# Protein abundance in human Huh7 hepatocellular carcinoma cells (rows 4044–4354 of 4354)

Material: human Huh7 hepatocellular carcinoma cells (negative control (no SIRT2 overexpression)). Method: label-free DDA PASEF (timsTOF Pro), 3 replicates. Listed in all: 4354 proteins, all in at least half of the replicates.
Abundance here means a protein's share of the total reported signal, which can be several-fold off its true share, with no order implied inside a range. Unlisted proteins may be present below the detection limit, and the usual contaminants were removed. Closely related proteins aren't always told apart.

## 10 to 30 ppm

- ABHD17B
- ANKRD28
- ARFGEF1
- ARHGEF12
- ATE1
- ATG5
- AXL
- B3GNT2
- B4GALT4
- BAZ1A
- BIRC6
- CA9
- CASP7
- CERT1
- CHEK1
- CHMP3
- COPG2
- COQ8B
- DERA
- DHX35
- DROSHA
- EIF2D
- ENTPD7
- EPHB4
- ERCC4
- EXT2
- FAM210B
- FASTKD1
- FRMD8
- FTO
- G6PC3
- GALK2
- GCAT
- GCC1
- GM2A
- GMPR2
- GNAI1
- GPATCH8
- GPHN
- GTF2E1
- GTF2E2
- GTPBP3
- HDDC2
- HERPUD1
- HID1
- HLA-E
- INTS8
- ITFG1
- ITM2C
- KDELR1
- LMBRD2
- LMCD1
- MALT1
- MAP1LC3B2
- MAP2K4
- MED16
- MTOR
- MYO19
- NFAT5
- NGEF
- NLRX1
- NUDT4
- OAS3
- OGFOD3
- PDE8A
- PEX12
- PHF10
- PINX1
- PIPSL
- POGLUT1
- POLR3A
- POMK
- PPAT
- PRMT3
- PROS1
- PRPSAP2
- PTGR3
- PUS3
- RHOB
- RIOK2
- RIPK1
- RPE
- RSBN1L
- RTF2
- SENP1
- SERAC1
- SH3BGRL2
- SHMT1
- SLC25A30
- SLC27A2
- SPATS2
- SRCAP
- SRXN1
- STK11IP
- STK4
- STRN4
- STX17
- TACC1
- TDRKH
- THUMPD3
- TKFC
- TMEM237
- TTC39C
- TTF2
- UBE2G1
- UBE2H
- UBE2O
- UBR7
- UEVLD
- UNC93B1
- USE1
- USP16
- USP19
- VPS11
- VPS28
- XPC
- YIPF1
- ZCCHC7
- ZGPAT
- ZNF592
- ZYX

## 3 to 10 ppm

- ACTR5
- ADCY6
- AIDA
- ANAPC16
- ANKMY2
- ARAF
- ARIH2
- ARMH3
- ARV1
- ASMTL
- ATG16L1
- ATP7B
- B4GALT7
- BABAM1
- BAG5
- BRAP
- C2CD2
- CACTIN
- CALCOCO2
- CAMK2G
- CASP6
- CCNY
- CENPI
- CETN3
- CLN3
- CNNM1
- COMMD10
- CWF19L2
- DCAF8
- DDB2
- DGCR8
- DHX57
- DIS3L2
- DYRK1B
- EFL1
- EIPR1
- ELF3
- ELMO2
- EPB41L1
- ESRP2
- FAM118B
- FAM20B
- FBXW11
- FNTA
- FNTB
- FRAS1
- GALM
- GBA2
- GCA
- GCNT3
- GLIPR2
- GPAM
- GPATCH1
- GPC6
- HECTD1
- HERPUD2
- HOOK1
- HPS6
- HUS1
- IBTK
- IFNGR1
- INTS9
- IPO11
- ITIH2
- KAT2A
- KIAA1671
- KIDINS220
- KLC4
- LMBR1
- LRRC8D
- MAP1S
- MAPK9
- MARCHF6
- METTL1
- MLST8
- MPG
- MSH3
- MTG1
- MTM1
- MTRR
- NACC1
- NCAPG2
- NDC80
- NDUFAF6
- NEXN
- NUBP2
- NUDT15
- OASL
- OPTN
- OSBPL10
- PANK4
- PEX10
- PGM2L1
- PIAS2
- PIGA
- PIK3R4
- PLCB3
- PLCG1
- PLEKHA1
- PLEKHG3
- PLSCR1
- PLXNA1
- PODXL
- POLA2
- POMT2
- PPHLN1
- PPP1R21
- PRPF39
- PTCD2
- PTPN23
- RABGAP1
- RAP2A
- RASA1
- RCOR3
- RFFL
- RICTOR
- RIPK2
- RNF169
- RNF214
- RNFT1
- RPRD1A
- RPUSD2
- RPUSD4
- RREB1
- RSRC1
- SAGE1
- SCAF8
- SCAP
- SCLY
- SDE2
- SESTD1
- SH3KBP1
- SLC11A2
- SLC15A4
- SLC18B1
- SLC25A26
- SLC29A3
- SLC43A1
- SLC9A1
- SMC6
- SMYD3
- SNAPIN
- SP1
- SPC25
- SPECC1
- SSX2IP
- STIM2
- STK26
- SUDS3
- TAF2
- TBC1D13
- TBC1D5
- TCTN3
- TERF2IP
- TGFB1
- TMEM147
- TMEM62
- TMEM68
- TPRN
- TRAF4
- TRIP10
- TRMT2A
- TSKU
- TTC13
- TTC38
- TTF1
- TUT1
- TXLNA
- USF2
- USP36
- VPS33B
- VPS37B
- VPS39
- VPS52
- VRK3
- VWA1
- WDR76
- XPR1
- YEATS4
- ZBTB7A
- ZMYM2
- ZMYM4
- ZNF24
- ZNF331
- ZNF622
- ZNF644

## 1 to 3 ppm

- MYO15B
- NSMCE4A
- ZWILCH

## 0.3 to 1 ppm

- SIRT2